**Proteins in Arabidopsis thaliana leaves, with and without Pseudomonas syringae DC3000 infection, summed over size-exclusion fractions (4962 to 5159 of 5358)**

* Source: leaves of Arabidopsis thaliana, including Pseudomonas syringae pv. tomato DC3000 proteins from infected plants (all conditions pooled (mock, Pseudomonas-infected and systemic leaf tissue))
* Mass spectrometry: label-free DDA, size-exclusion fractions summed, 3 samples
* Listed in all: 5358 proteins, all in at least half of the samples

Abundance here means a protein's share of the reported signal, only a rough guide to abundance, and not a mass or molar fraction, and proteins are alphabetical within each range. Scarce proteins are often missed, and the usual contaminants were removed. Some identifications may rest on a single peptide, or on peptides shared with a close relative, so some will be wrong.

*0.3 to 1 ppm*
* ACD321, Alpha-crystallin domain 32.1
* ACT4, Actin-4
* APRF1, Protein ANTHESIS POMOTING FACTOR 1
* aroQ, 3-dehydroquinate dehydratase from Pseudomonas syringae
* astE, Succinylglutamate desuccinylase from Pseudomonas syringae
* At1g01920, SET domain-containing protein
* At1g07310, Calcium-dependent lipid-binding (CaLB domain) family protein
* At1g07790, Histone H2B.1
* At1g09740, Adenine nucleotide alpha hydrolases-like superfamily protein
* At1g09800, tRNA pseudouridine synthase
* At1g12570, At1g12570
* At1g17350, Probable complex I intermediate-associated protein 30
* At1g17410, Probable nucleoside diphosphate kinase 5
* At1g18250, Thaumatin-like protein
* At1g27100, Actin cross-linking protein
* At1g43900, Probable protein phosphatase 2C 11
* At1g54680, Translation initiation factor 3 subunit I
* At1g55890, Small ribosomal subunit protein mS78 (rPPR3a)
* At1g56140, Probable LRR receptor-like serine/threonine-protein kinase At1g56140
* At1g64490, At1g64490
* At1g74640, Alpha/beta-Hydrolases superfamily protein
* At1g77910, F28K19.12
* At2g16790, Gluconokinase
* At2g16960, ARM repeat superfamily protein
* At2g29300, Tropinone reductase homolog At2g29300
* At2g31800, At2g31800
* At2g42690, Phospholipase A1-IIdelta
* At2g44360, Ecotropic viral integration site protein
* At3g05280, Protein YIP
* At3g09890, Ankyrin repeat family protein
* At3g25400, dCTP pyrophosphatase 1
* At3g26460, Major latex protein-like
* At4g01860, At4g01860
* At4g03020, LEC14B homolog
* At4g18372, Small nuclear ribonucleoprotein family protein
* At4g33080, non-specific serine/threonine protein kinase
* At4g33140, AT4g33140/F4I10_70
* At4g35295, Homoserine kinase, putative / HSK
* At4g36190, At4g36190
* At5g14460, tRNA pseudouridine(55) synthase
* At5g23400, Disease resistance protein-like
* At5g26330, At5g26330
* At5g28010, Polyketide cyclase/dehydrase and lipid transport superfamily protein
* At5g30490, At5g30145
* At5g44390, Berberine bridge enzyme-like 25
* At5g47540, Putative MO25-like protein At5g47540
* At5g64480, At5g64480
* ATALBA2, Alba DNA/RNA-binding protein
* ATG5, Autophagy protein 5
* AtNdr1, non-specific serine/threonine protein kinase
* BPG2, GTP-binding protein BRASSINAZOLE INSENSITIVE PALE GREEN 2, chloroplastic
* CaMKMT, Calmodulin-lysine N-methyltransferase
* CAMTA2, Calmodulin-binding transcription activator 2
* CDC48D, Cell division control protein 48 homolog D
* cheB1, Protein-glutamate methylesterase/protein-glutamine glutaminase 1 from Pseudomonas syringae
* CHX14, Cation/H(+) antiporter 14
* CID12, CTC-interacting domain 12
* CITRX, Thioredoxin-like protein CITRX, chloroplastic
* COQ6, Ubiquinone biosynthesis monooxygenase COQ6, mitochondrial
* CSN6B, COP9 signalosome complex subunit 6b
* CXE2, Probable carboxylesterase 2
* CXE20, Carboxylesterase 20
* CXXS1, Thioredoxin-like protein CXXS1
* DDB1B, DNA damage-binding protein 1b
* DEGP9, Protease Do-like 9
* dgoK, 2-dehydro-3-deoxygalactonate kinase from Pseudomonas syringae
* DHYPRP1, Protease inhibitor/seed storage/lipid transfer protein (LTP) family protein
* DJA7, Molecular chaperone Hsp40/DnaJ family protein
* DL1B, DYNAMIN-like 1B
* DL3755W, AT4g15420/dl3755w
* DLO1, Protein DMR6-LIKE OXYGENASE 1
* elbB, Glyoxalase from Pseudomonas syringae
* EMB2001, GTP-binding protein At2g22870
* EMB2750, Pentatricopeptide repeat-containing protein At3g06430, chloroplastic
* EMB3108, RNA helicase
* EMB514, Protein EMBRYO DEFECTIVE 514
* ERABP1, Auxin-binding protein 1
* F17O14.7, AT3g08600/F17O14_7
* F22G10.8, At1g53640/F22G10.8
* F9L1.6, F9L1.6
* FHY3, Protein FAR-RED ELONGATED HYPOCOTYL 3
* glmM, Phosphoglucosamine mutase from Pseudomonas syringae
* gmd, GDP-mannose 4,6-dehydratase from Pseudomonas syringae
* HAL3A, Phosphopantothenoylcysteine decarboxylase
* HSP70-4, Heat shock 70 kDa protein 4
* IYO, Transcriptional elongation regulator MINIYO
* JAL22, Jacalin-related lectin 22
* JMJ14, Lysine-specific demethylase JMJ14
* kdsB, 3-deoxy-manno-octulosonate cytidylyltransferase from Pseudomonas syringae
* lepA, Elongation factor 4 from Pseudomonas syringae
* LHCB4.1, Chlorophyll a-b binding protein CP29.1, chloroplastic
* LHCB6, Chlorophyll a-b binding protein, chloroplastic
* LRX5, Leucine-rich repeat extensin-like protein 5
* LUG, Transcriptional corepressor LEUNIG
* MAJ23.90, AT5g10730/MAJ23_90
* MCA1, Protein MID1-COMPLEMENTING ACTIVITY 1
* MCTP6, Multiple C2 domain and transmembrane region protein 6
* MED27, Mediator of RNA polymerase II transcription subunit 27
* MPK5, Mitogen-activated protein kinase 5
* MQJ2.13, Rab3 GTPase-activating protein catalytic subunit
* MTERF8, Transcription termination factor MTERF8, chloroplastic
* mtnC, Enolase-phosphatase E1 from Pseudomonas syringae
* MXH1.2, Eukaryotic translation initiation factor 4C
* nagZ, Beta-hexosaminidase from Pseudomonas syringae
* NFD5, Small ribosomal subunit protein mS77 (rPPR2)
* NHL6, NDR1/HIN1-like protein 6
* NRPD2, DNA-directed RNA polymerases IV and V subunit 2
* NUDT25, Nudix hydrolase 25
* NUP214, Nuclear pore complex protein NUP214
* ohr, Organic hydroperoxide resistance protein from Pseudomonas syringae
* oprD, Porin D from Pseudomonas syringae
* OSCA3.1, Hyperosmolality-gated Ca2+ permeable channel 3.1
* PABN1, Polyadenylate-binding protein 1
* PAP20, Probable purple acid phosphatase 20
* PAPS1, Nuclear poly(A) polymerase 1
* PCMP-H38, Pentatricopeptide repeat-containing protein At5g48910
* PDE318, P-loop containing nucleoside triphosphate hydrolases superfamily protein
* PER63, Peroxidase 63
* petC, Cytochrome b6-f complex iron-sulfur subunit, chloroplastic
* PIP1-3, Aquaporin PIP1-3
* POB1, BTB/POZ domain-containing protein POB1
* polI, DNA polymerase I from Pseudomonas syringae
* PRMT16, Protein arginine N-methyltransferase 1.6
* proC, Pyrroline-5-carboxylate reductase from Pseudomonas syringae
* PRS2, Ribose-phosphate pyrophosphokinase 2, chloroplastic
* psaB, Photosystem I P700 chlorophyll a apoprotein A2
* PSAD2, Photosystem I reaction center subunit II-2, chloroplastic
* PSB27-1, Photosystem II repair protein PSB27-H1, chloroplastic
* psbB, Photosystem II CP47 reaction center protein
* PSPTO_0244, (S)-ureidoglycine aminohydrolase cupin domain-containing protein from Pseudomonas syringae
* PSPTO_0393, Lysozyme inhibitor LprI-like N-terminal domain-containing protein from Pseudomonas syringae
* PSPTO_0808, Peptidyl-prolyl cis-trans isomerase from Pseudomonas syringae
* PSPTO_1521, Uncharacterized protein from Pseudomonas syringae
* PSPTO_1632, Acetyltransferase, GNAT family from Pseudomonas syringae
* PSPTO_1895, PepSY domain-containing protein from Pseudomonas syringae
* PSPTO_2156, Renal dipeptidase family protein from Pseudomonas syringae
* PSPTO_3039, Alcohol dehydrogenase, zinc-containing protein from Pseudomonas syringae
* PSPTO_3478, DUF2789 domain-containing protein from Pseudomonas syringae
* PSPTO_3493, IolH protein from Pseudomonas syringae
* PSPTO_4193, Iron utilization protein, putative from Pseudomonas syringae
* PSPTO_4366, Iron-regulated protein A, putative from Pseudomonas syringae
* PSPTO_4639, Cyclic diguanosine monophosphate-binding protein from Pseudomonas syringae
* PSPTO_5058, Aminotransferase, classes I and II from Pseudomonas syringae
* PSPTO_5231, Oxidoreductase, zinc-binding protein from Pseudomonas syringae
* PSPTO_5286, Histidinol-phosphatase from Pseudomonas syringae
* PSPTO_5487, Phosphate-binding protein from Pseudomonas syringae
* PSPTO_5507, Acetyltransferase, GNAT family from Pseudomonas syringae
* PSPTO_B0021, AAA domain-containing protein from Pseudomonas syringae
* PTAC2, Pentatricopeptide repeat-containing protein At1g74850, chloroplastic
* PTI12, PTI1-like tyrosine-protein kinase 2
* PTST, PROTEIN TARGETING TO STARCH (PTST)
* PYRP2, 5-amino-6-(5-phospho-D-ribitylamino)uracil phosphatase, chloroplastic
* queA, S-adenosylmethionine:tRNA ribosyltransferase-isomerase from Pseudomonas syringae
* RABA4A, Ras-related protein RABA4a
* RBG4, Glycine-rich RNA-binding protein 4, mitochondrial
* RBG6, Small ribosomal subunit protein mS86
* RDP1, Ribosome assembly factor mrt4
* RFC3, Replication factor C subunit 3
* RP2, Pyruvate, phosphate dikinase regulatory protein 2
* RPA3A, Replication protein A 14 kDa subunit A
* rpe, Ribulose-phosphate 3-epimerase from Pseudomonas syringae
* RPI1, Probable ribose-5-phosphate isomerase 1
* rpiA, Ribose-5-phosphate isomerase A from Pseudomonas syringae
* RPN5B, Regulatory particle non-ATPase subunit 5B
* rpoB, DNA-directed RNA polymerase subunit beta
* RPP8, Disease resistance protein RPP8
* RPS12, Small ribosomal subunit protein uS12m
* RSY3, Adenine nucleotide alpha hydrolases-like superfamily protein
* SKP1A, SKP1-like protein 1A
* SNRNP-G, Sm protein G
* SRF7, STRUBBELIG-receptor family 7
* SVR1, Putative ribosomal large subunit pseudouridine synthase SVR1, chloroplastic
* T22E16.90, glucan endo-1,3-beta-D-glucosidase
* TASH3, SH3 domain-containing protein
* TBL26, Protein trichome birefringence-like 26
* TET3, Tetraspanin3
* THE1, Receptor-like protein kinase THESEUS 1
* TMK4, Receptor-like kinase TMK4
* TMN11, Transmembrane 9 superfamily member
* TOL2, TOM1-like protein 2
* TRM11, tRNA (guanine(10)-N(2))-methyltransferase
* TRM8B, tRNA (guanine(46)-N(7))-methyltransferase
* UBP1A, Oligouridylate-binding protein 1A
* UBP9, Ubiquitin carboxyl-terminal hydrolase 9
* UCR1-1, Cytochrome b-c1 complex subunit Rieske-1, mitochondrial
* UGT72D1, UDP-glycosyltransferase 72D1
* UGT76E7, UDP-glycosyltransferase 76E7
* UGT84A3, UDP-glycosyltransferase 84A3
* uup, ATP-binding protein Uup from Pseudomonas syringae
* UXS4, UDP-glucuronic acid decarboxylase 4
* VHA-d1, V-type proton ATPase subunit d1
* VPS45, Vacuolar protein sorting-associated protein 45 homolog
* WDS, WD repeat-containing protein WDS homolog
* WPP1, WPP domain-containing protein 1
* XRCC1, DNA-repair protein XRCC1
* Y3IP1, Ycf3-interacting protein 1, chloroplastic
* ycf3, Photosystem I assembly protein Ycf3
* znuA, High-affinity zinc uptake system protein ZnuA from Pseudomonas syringae